## Proteins in the soluble extract of mouse tail tendon (wild-type C57BL/6N) (1 to 212 of 2545)

Tail tendons from 18-week-old female wild-type C57BL/6N mice were homogenised in a mild detergent buffer containing deoxycholate. The resulting supernatant is this soluble fraction; insoluble material was taken on to a separate high-salt and SDS extraction. Cross-linked type I collagen fibrils are poorly released under these conditions.

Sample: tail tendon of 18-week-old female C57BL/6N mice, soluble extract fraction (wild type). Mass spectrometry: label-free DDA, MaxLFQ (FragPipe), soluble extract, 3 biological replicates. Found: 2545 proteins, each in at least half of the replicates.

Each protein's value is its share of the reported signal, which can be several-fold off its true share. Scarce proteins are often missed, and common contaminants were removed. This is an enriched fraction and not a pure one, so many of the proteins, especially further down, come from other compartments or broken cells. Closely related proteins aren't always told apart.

Cochlin (Coch): 3.2%, annotated in: secreted and extracellular space; Decorin (Dcn): 2.8%, annotated in: secreted and extracellular space; Fibromodulin (Fmod): 2.7%, annotated in: secreted and extracellular space; Keratocan (Kera): 2.7%, annotated in: secreted and extracellular space; Collagen alpha-1(VI) chain (Col6a1): 2.6%, annotated in: secreted and extracellular space; Vimentin (Vim): 2.6%, annotated in: cytoplasm and cytoskeleton; Collagen alpha-2(VI) chain (Col6a2): 2.2%, annotated in: secreted and extracellular space; Tenascin XB (Tnxb): 2.1%; Prolargin (Prelp): 1.9%, annotated in: secreted and extracellular space; Histone H4 (H4c1): 1.7%, annotated in: nucleus and chromosome; Actin, cytoplasmic 1 (Actb): 1.5%, annotated in: cytoplasm and cytoskeleton; Histone H2B type 1-M (H2bc14): 1.5%, annotated in: nucleus and chromosome; Biglycan (Bgn): 1.5%, annotated in: secreted and extracellular space; Collagen alpha-1(XII) chain (Col12a1): 1.4%, annotated in: secreted and extracellular space; Histone H2A.Z (H2az1): 1.4%, annotated in: nucleus and chromosome; Histone H3.3C (H3-5): 1.3%, annotated in: nucleus and chromosome; Collagen alpha-3(VI) chain (Col6a3): 1.3%; Albumin (Alb): 1.3%, annotated in: secreted; Thrombospondin-4 (Thbs4): 1.2%, annotated in: endoplasmic reticulum and sarcoplasmic reticulum; Myosin-1 (Myh1): 1.1%, annotated in: cytoplasm and myofibril; Myelin protein P0 (Mpz): 1%; Myelin basic protein (Mbp): 0.95%; Mimecan (Ogn): 0.9%, annotated in: secreted and extracellular space; Annexin A2 (Anxa2): 0.79%, annotated in: secreted and extracellular space.
Prelamin-A/C (Lmna): 0.77%, annotated in: nucleus and nucleoplasm; Tubulin alpha-1A chain (Tuba1a): 0.66%, annotated in: cytoplasm and cytoskeleton; Myocilin (Myoc): 0.63%, annotated in: secreted and Golgi; CD9 antigen (Cd9): 0.6%, annotated in: cell membrane and membrane; CD5 antigen-like (Cd5l): 0.57%, annotated in: secreted and cytoplasm; AHNAK nucleoprotein (Ahnak): 0.55%; Elongation factor 1-gamma (Eef1g): 0.52%; Actin, alpha skeletal muscle (Acta1): 0.52%, annotated in: cytoplasm and cytoskeleton; Pigment epithelium-derived factor (Serpinf1): 0.52%, annotated in: secreted and melanosome; Caveolae-associated protein 1 (Cavin1): 0.5%, annotated in: membrane and caveola; Collagen alpha-1(I) chain (Col1a1): 0.46%, annotated in: secreted and extracellular space; Fibrillin-1 (Fbn1): 0.45%, annotated in: secreted and extracellular space; Tubulin beta-5 chain (Tubb5): 0.42%, annotated in: cytoplasm and cytoskeleton; Proteoglycan 4 (Prg4): 0.4%, annotated in: secreted; Ubiquitin-ribosomal protein eS31 fusion protein (Rps27a): 0.38%, annotated in: cytoplasm and nucleus; Transforming growth factor-beta-induced protein ig-h3 (Tgfbi): 0.36%, annotated in: secreted and extracellular space; Protein S100-A4 (S100a4): 0.35%, annotated in: secreted and nucleus; Asporin (Aspn): 0.34%, annotated in: secreted and extracellular space; Galectin-3 (Lgals3): 0.33%, annotated in: cytoplasm and nucleus; Pleckstrin homology-like domain family B member 1 (Phldb1): 0.32%; Procollagen C-endopeptidase enhancer 1 (Pcolce): 0.3%, annotated in: secreted; Cartilage intermediate layer protein 2 (Cilp2): 0.29%, annotated in: secreted and extracellular space; Cartilage oligomeric matrix protein (Comp): 0.29%, annotated in: secreted and extracellular space; Phosphatidylglycerophosphatase and protein-tyrosine phosphatase 1 (Ptpmt1): 0.29%, annotated in: mitochondrion.
Elongation factor 1-alpha 1 (Eef1a1): 0.28%, annotated in: cytoplasm and nucleus; Collagen alpha-1(VII) chain (Col7a1): 0.28%, annotated in: secreted and extracellular space; Glyceraldehyde-3-phosphate dehydrogenase (Gapdh): 0.27%, annotated in: cytoplasm and cytosol; Lactadherin (Mfge8): 0.26%, annotated in: membrane and secreted; Tenascin (Tnc): 0.26%, annotated in: secreted and extracellular space; Filamin-C (Flnc): 0.26%, annotated in: cytoplasm and membrane; Stalled ribosome sensor GCN1 (Gcn1): 0.25%, annotated in: cytoplasm; Large ribosomal subunit protein eL32 (Rpl32): 0.25%, annotated in: cytoplasm; Fibronectin 1 (Fn1): 0.24%; Microfibrillar-associated protein 5 (Mfap5): 0.24%, annotated in: secreted and extracellular space; Histone H1.4 (H1-4): 0.23%, annotated in: nucleus and chromosome; Outer mitochondrial transmembrane helix translocase (Atad1): 0.22%, annotated in: mitochondrion and peroxisome; Regulator of microtubule dynamics protein 3 (Rmdn3): 0.22%, annotated in: mitochondrion and cytoplasm; Hemoglobin subunit alpha (Hba): 0.22%; Collagen alpha-1(II) chain (Col2a1): 0.22%, annotated in: secreted and extracellular space; Cadherin-13 (Cdh13): 0.21%, annotated in: cell membrane and cytoplasm; 14-3-3 protein epsilon (Ywhae): 0.21%, annotated in: nucleus and cytoplasm; ABI family member 3 binding protein (Abi3bp): 0.21%; Hemoglobin, beta adult s chain (Hbb-bs): 0.21%; Ras-related protein Rab-14 (Rab14): 0.2%, annotated in: recycling endosome and early endosome membrane; Inter-alpha-trypsin inhibitor heavy chain H3 (Itih3): 0.2%, annotated in: secreted; Heat shock cognate 71 kDa protein (Hspa8): 0.2%, annotated in: cytoplasm and melanosome; Neurofilament light polypeptide (Nefl): 0.2%, annotated in: cell projection and axon; Angiopoietin-related protein 7 (Angptl7): 0.19%, annotated in: secreted.
Histone H1.0 (H1-0): 0.19%, annotated in: nucleus and chromosome; Catenin alpha-3 (Ctnna3): 0.19%, seen in 2 of 3, annotated in: cytoplasm and cytoskeleton; Collagen alpha-2(I) chain (Col1a2): 0.18%, annotated in: secreted and extracellular space; EH domain-containing protein 2 (Ehd2): 0.18%, annotated in: cell membrane and membrane; Ras-related protein Rab-1B (Rab1b): 0.18%, annotated in: cytoplasm and membrane; Bifunctional glutamate/proline--tRNA ligase (Eprs1): 0.18%, annotated in: cytoplasm and cytosol; Periaxin (Prx): 0.18%; Spectrin alpha chain, non-erythrocytic 1 (Sptan1): 0.17%; NADH-cytochrome b5 reductase 3 (Cyb5r3): 0.17%, annotated in: endoplasmic reticulum and mitochondrion; ADP/ATP translocase 1 (Slc25a4): 0.17%, annotated in: mitochondrion and membrane; Lumican (Lum): 0.17%, annotated in: secreted and extracellular space; Caveolin-1 (Cav1): 0.16%, annotated in: Golgi and cell membrane; Caveolae-associated protein 3 (Cavin3): 0.16%, annotated in: cytoplasm and cytosol; Thy-1 membrane glycoprotein (Thy1): 0.16%, annotated in: cell membrane; Inter-alpha-trypsin inhibitor heavy chain H1 (Itih1): 0.16%, annotated in: secreted; Tubulin beta-3 chain (Tubb3): 0.16%, annotated in: cytoplasm and cytoskeleton; ATP synthase F(1) complex subunit alpha, mitochondrial (Atp5f1a): 0.15%, annotated in: mitochondrion and cell membrane; Guanine nucleotide-binding protein G(i) subunit alpha-2 (Gnai2): 0.15%, annotated in: cytoplasm and cytoskeleton; Plectin (Plec): 0.14%, annotated in: cytoplasm and cytoskeleton; Serpin H1 (Serpinh1): 0.14%, annotated in: endoplasmic reticulum; Tropomyosin beta chain (Tpm2): 0.14%, annotated in: cytoplasm and cytoskeleton; Adiponectin (Adipoq): 0.13%, annotated in: secreted; Gelsolin (Gsn): 0.13%, annotated in: cytoplasm and cytoskeleton; Microfibrillar-associated protein 2 (Mfap2): 0.13%, annotated in: secreted and extracellular space.
Pyruvate kinase PKM (Pkm): 0.13%, annotated in: cytoplasm and nucleus; Prolow-density lipoprotein receptor-related protein 1 (Lrp1): 0.13%, annotated in: cell membrane and membrane; Coagulation factor XIII A chain (F13a1): 0.13%, annotated in: cytoplasm and secreted; Peptidyl-prolyl cis-trans isomerase A (Ppia): 0.13%, annotated in: cytoplasm and secreted; Peroxiredoxin-4 (Prdx4): 0.13%, annotated in: cytoplasm and endoplasmic reticulum; Alpha-1-antitrypsin 1-1 (Serpina1a): 0.13%, annotated in: secreted; Eukaryotic translation initiation factor 3 subunit G (Eif3g): 0.13%, annotated in: cytoplasm and nucleus; Dihydropyrimidinase-related protein 2 (Dpysl2): 0.12%; Galectin-1 (Lgals1): 0.12%, annotated in: secreted and extracellular space; Peripherin (Prph): 0.12%; Thioredoxin (Txn): 0.11%, annotated in: nucleus and cytoplasm; Chondroadherin (Chad): 0.11%, annotated in: secreted and extracellular space; Dihydropyrimidinase-like 3 (Dpysl3): 0.11%; Myosin regulatory light chain 11 (Myl11): 0.11%; Basement membrane-specific heparan sulfate proteoglycan core protein (Hspg2): 0.11%; Ras-related protein Rap-1b (Rap1b): 0.11%, annotated in: cell membrane and cytoplasm; Nucleoside diphosphate kinase A (Nme1): 0.11%, annotated in: cytoplasm and nucleus; Cytoskeleton-associated protein 4 (Ckap4): 0.11%, annotated in: endoplasmic reticulum and cell membrane; Nucleoside diphosphate kinase (Nme1nme2): 0.11%; Protein disulfide-isomerase (P4hb): 0.11%, annotated in: endoplasmic reticulum and melanosome; Guanine nucleotide-binding protein G(I)/G(S)/G(T) subunit beta-2 (Gnb2): 0.11%, annotated in: cytoplasm and perinuclear region; Sodium/potassium-transporting ATPase subunit alpha-1 (Atp1a1): 0.11%, annotated in: cell membrane and basolateral cell membrane; Glutamate dehydrogenase 1, mitochondrial (Glud1): 0.1%, annotated in: mitochondrion and endoplasmic reticulum; AHNAK nucleoprotein 2 (Ahnak2): 0.1%.
Long-chain-fatty-acid--CoA ligase 4 (Acsl4): 0.1%, annotated in: mitochondrion and peroxisome; Myosin light chain 1/3, skeletal muscle isoform (Myl1): 0.1%; Transmembrane protein 43 (Tmem43): 0.1%, annotated in: endoplasmic reticulum and nucleus; Neurofilament heavy polypeptide (Nefh): 0.1%, annotated in: cytoplasm and cytoskeleton; Large ribosomal subunit protein eL8 (Rpl7a): 0.1%, annotated in: cytoplasm; Large ribosomal subunit protein uL30 (Rpl7): 0.1%, annotated in: cytoplasm; Immunoglobulin heavy constant mu (Ighm): 0.099%, annotated in: secreted and cell membrane; Prostacyclin synthase (Ptgis): 0.098%, annotated in: endoplasmic reticulum; Tubulin beta-2A chain (Tubb2a): 0.097%, annotated in: cytoplasm and cytoskeleton; Neutral alpha-glucosidase AB (Ganab): 0.097%, annotated in: endoplasmic reticulum and Golgi; L-lactate dehydrogenase A chain (Ldha): 0.097%, annotated in: cytoplasm; Macrophage mannose receptor 1 (Mrc1): 0.097%, annotated in: endosome membrane and cell membrane; Pregnancy zone protein (Pzp): 0.097%, annotated in: secreted; Elongation factor 2 (Eef2): 0.096%, annotated in: cytoplasm and nucleus; Endoplasmic reticulum chaperone BiP (Hspa5): 0.096%, annotated in: endoplasmic reticulum and melanosome; ADP-ribosylation factor 5 (Arf5): 0.096%, annotated in: Golgi and cytoplasm; Myosin-9 (Myh9): 0.095%, annotated in: cytoplasm and cytoskeleton; Endoplasmin (Hsp90b1): 0.094%, annotated in: endoplasmic reticulum and sarcoplasmic reticulum lumen; Matrilin-2 (Matn2): 0.093%, annotated in: secreted; Cartilage intermediate layer protein 1 (Cilp): 0.093%; Heat shock protein HSP 90-beta (Hsp90ab1): 0.091%, annotated in: cytoplasm and melanosome; Alpha-actinin-4 (Actn4): 0.091%, annotated in: nucleus and cytoplasm; Large ribosomal subunit protein eL34 (Rpl34): 0.09%, annotated in: cytoplasm and cytosol; Transmembrane emp24 domain-containing protein 10 (Tmed10): 0.09%, annotated in: endoplasmic reticulum and Golgi.
Myosin light chain 6B (Myl6b): 0.09%; Small ribosomal subunit protein eS27 (Rps27): 0.09%, annotated in: cytoplasm and nucleus; Non-selective voltage-gated ion channel VDAC2 (Vdac2): 0.089%, annotated in: mitochondrion and membrane; Versican core protein (Vcan): 0.087%; Reticulon-4 (Rtn4): 0.087%, annotated in: endoplasmic reticulum and cell membrane; Cysteine-rich protein 1 (Crip1): 0.086%; Prolyl 4-hydroxylase subunit alpha-1 (P4ha1): 0.085%, annotated in: endoplasmic reticulum; Spectrin beta chain, non-erythrocytic 1 (Sptbn1): 0.085%, annotated in: cytoplasm and cytoskeleton; Fructose-bisphosphate aldolase A (Aldoa): 0.085%, annotated in: cytoplasm and myofibril; Dolichyl-diphosphooligosaccharide--protein glycosyltransferase 48 kDa subunit (Ddost): 0.085%, annotated in: endoplasmic reticulum; Formin-binding protein 1 (Fnbp1): 0.084%, annotated in: cytoplasm and cytoskeleton; RNA transcription, translation and transport factor protein (RTRAF): 0.084%, annotated in: nucleus and cytoplasm; Reticulon-3 (Rtn3): 0.083%, annotated in: endoplasmic reticulum and Golgi; Sideroflexin-3 (Sfxn3): 0.081%, annotated in: mitochondrion; Voltage-gated monoatomic cation channel TMEM109 (Tmem109): 0.08%, annotated in: nucleus and endoplasmic reticulum; Apolipoprotein A-I (Apoa1): 0.079%, annotated in: secreted; ATP-dependent RNA helicase DDX1 (Ddx1): 0.079%, annotated in: nucleus and cytoplasm; Peptidyl-prolyl cis-trans isomerase FKBP9 (Fkbp9): 0.078%, annotated in: endoplasmic reticulum; Aldo-keto reductase family 1 member A1 (Akr1a1): 0.077%, annotated in: cytoplasm and cytosol; Ras-related C3 botulinum toxin substrate 1 (Rac1): 0.077%, annotated in: cell membrane and melanosome; Tubulin beta-4B chain (Tubb4b): 0.076%, annotated in: cytoplasm and cytoskeleton; Importin subunit beta-1 (Kpnb1): 0.076%, annotated in: cytoplasm and nucleus; Alpha-1-antitrypsin 1-4 (Serpina1d): 0.076%, annotated in: secreted; Inter-alpha-trypsin inhibitor heavy chain H2 (Itih2): 0.075%, annotated in: secreted.
Transmembrane emp24 domain-containing protein 9 (Tmed9): 0.074%, annotated in: endoplasmic reticulum and Golgi; Clathrin heavy chain 1 (Cltc): 0.074%, annotated in: cytoplasmic vesicle membrane and membrane; Aminopeptidase N (Anpep): 0.074%, annotated in: cell membrane; Integrin beta-4 (Itgb4): 0.074%, annotated in: cell membrane and cell junction; Histone H1.2 (H1-2): 0.072%, annotated in: nucleus and chromosome; Large ribosomal subunit protein uL15 (Rpl27a): 0.072%, annotated in: cytoplasm; Ectonucleoside triphosphate diphosphohydrolase 2 (Entpd2): 0.072%, annotated in: cell membrane; Calnexin (Canx): 0.071%, annotated in: endoplasmic reticulum and mitochondrion; Beta-actin-like protein 2 (Actbl2): 0.071%, annotated in: cytoplasm and cytoskeleton; Myosin-2 (Myh2): 0.071%, annotated in: cytoplasm and myofibril; Rab GDP dissociation inhibitor beta (Gdi2): 0.071%, annotated in: cytoplasm and membrane; Small ribosomal subunit protein uS15 (Rps13): 0.071%, annotated in: cytoplasm and nucleus; SPARC (Sparc): 0.07%, annotated in: secreted and extracellular space; Peroxiredoxin-1 (Prdx1): 0.07%, annotated in: cytoplasm; Epoxide hydrolase 1 (Ephx1): 0.07%, annotated in: microsome membrane and endoplasmic reticulum; Transcriptional activator protein Pur-alpha (Pura): 0.07%, annotated in: nucleus; Leiomodin-1 (Lmod1): 0.07%, seen in 2 of 3, annotated in: cytoplasm and myofibril; Aspartate aminotransferase, mitochondrial (Got2): 0.068%, annotated in: mitochondrion and cell membrane; Coatomer subunit beta (Copb1): 0.068%, annotated in: cytoplasm and Golgi; 182 kDa tankyrase-1-binding protein (Tnks1bp1): 0.068%, annotated in: nucleus and cytoplasm; Peptidyl-prolyl cis-trans isomerase B (Ppib): 0.067%, annotated in: endoplasmic reticulum and melanosome; Protein disulfide-isomerase TMX3 (Tmx3): 0.067%, annotated in: endoplasmic reticulum; Heterogeneous nuclear ribonucleoprotein A3 (Hnrnpa3): 0.066%, annotated in: nucleus; Pyrroline-5-carboxylate reductase 1, mitochondrial (Pycr1): 0.066%, annotated in: mitochondrion.
Advillin (Avil): 0.066%, seen in 2 of 3, annotated in: cytoplasm and cytoskeleton; ADP/ATP translocase 2 (Slc25a5): 0.066%, annotated in: mitochondrion and membrane; Dolichyl-diphosphooligosaccharide--protein glycosyltransferase subunit 1 (Rpn1): 0.066%, annotated in: endoplasmic reticulum; Annexin A4 (Anxa4): 0.065%, annotated in: zymogen granule membrane; 14-3-3 protein zeta/delta (Ywhaz): 0.065%, annotated in: cytoplasm and melanosome; Protein disulfide-isomerase A3 (Pdia3): 0.065%, annotated in: endoplasmic reticulum and melanosome; Unconventional myosin-Ic (Myo1c): 0.064%, annotated in: cytoplasm and nucleus; Ribosomal protein (Rpl10a): 0.064%; Small ribosomal subunit protein uS3 (Rps3): 0.063%, annotated in: cytoplasm and nucleus; Soluble scavenger receptor cysteine-rich domain-containing protein SSC5D (Ssc5d): 0.063%, annotated in: secreted and cytoplasm; Annexin A5 (Anxa5): 0.063%; Non-selective voltage-gated ion channel VDAC1 (Vdac1): 0.063%, annotated in: mitochondrion and cell membrane; Copine-6 (Cpne6): 0.062%, annotated in: cytoplasm and cell membrane; Aquaporin-1 (Aqp1): 0.062%, annotated in: cell membrane; Tropomyosin 3, related sequence 7 (Tpm3-rs7): 0.062%; Large ribosomal subunit protein eL14 (Rpl14): 0.062%, annotated in: cytoplasm; Heterogeneous nuclear ribonucleoproteins A2/B1 (Hnrnpa2b1): 0.062%, annotated in: nucleus and nucleoplasm; Heterogeneous nuclear ribonucleoprotein A1 (Hnrnpa1): 0.061%, annotated in: nucleus and cytoplasm; Ras-related protein Rab-5C (Rab5c): 0.061%, annotated in: cell membrane and early endosome membrane; Serine/threonine-protein kinase MRCK beta (Cdc42bpb): 0.061%, annotated in: cytoplasm and cell membrane.

Cochlin, decorin, fibromodulin, keratocan and type VI collagen chains lead the list, typical of tendon extracellular matrix, with type I collagen well down because it resists mild extraction. Myelin P0 and myelin basic protein and skeletal muscle proteins reflect peripheral nerve and muscle in the dissected tail tissue. Cartilage proteins such as COMP and CILP2 are also present.